== Sus scrofa NTAQ1 – Protein N-terminal glutamine amidohydrolase [F1RR17] ==

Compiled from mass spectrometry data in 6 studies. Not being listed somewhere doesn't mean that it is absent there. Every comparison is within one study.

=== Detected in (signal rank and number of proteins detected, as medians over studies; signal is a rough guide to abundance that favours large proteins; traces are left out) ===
- heart left ventricle; rank 1400 of 3500 (1 study)
- endometrium; rank 2200 of 5100 (1 study)
- pancreas; rank 3300 of 6900 (1 study)
- pancreatic ductal organoids; rank 3700 of 8300 (1 study)
- caudate nucleus; rank 3400 of 5100 (1 study)
- lung; rank 4300 of 6100 (1 study)